TGGT1_290660 (RNA recognition motif-containing protein), Toxoplasma gondii [A0A125YNP2]

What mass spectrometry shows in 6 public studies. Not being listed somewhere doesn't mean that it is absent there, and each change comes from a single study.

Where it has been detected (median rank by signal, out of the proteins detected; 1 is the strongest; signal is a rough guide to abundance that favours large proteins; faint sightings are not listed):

• tachyzoites  #180 of 4400 (3 studies, 170 to 490)
• cultured cells  #180 of 2600 (1 study)

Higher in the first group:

• Toxoplasma gondii infection vs uninfected [cultured human cells]: quantified only in infected (n=6)

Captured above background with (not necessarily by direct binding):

• SDHB-HA pull-down vs QCR2-HA pull-down [anti-HA immunoprecipitations from Toxoplasma gondii tachyzoites]: 3.8-fold (n=4)